Neurospora crassa NCU02839, T-complex protein 1 subunit delta

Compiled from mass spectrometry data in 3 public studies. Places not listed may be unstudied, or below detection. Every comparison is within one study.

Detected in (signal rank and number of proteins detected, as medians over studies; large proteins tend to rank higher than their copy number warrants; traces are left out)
  conidia [#270 of 3600 (1 study)]
  mycelium [#270 of 3600 (1 study)]
  cultured cells [#390 of 3200 (2 studies, 370 to 410)]